== Clostridioides difficile CD630_07950 (Probable transcriptional regulatory protein CD630_07950) ==

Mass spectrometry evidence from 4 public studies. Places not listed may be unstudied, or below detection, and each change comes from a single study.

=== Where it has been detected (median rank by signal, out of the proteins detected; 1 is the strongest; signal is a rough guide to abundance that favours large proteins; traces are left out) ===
cultured cells  no. 150 of 1600 (3 studies, 130 to 160)
cultured cells (Clostridioides difficile with Agathobacter rectalis)  no. 180 of 1700 (1 study)

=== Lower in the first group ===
spores of Clostridioides difficile 630 vs vegetative cells of Clostridioides difficile 630 grown in culture; spores vs vegetative cells: 2× (n=3)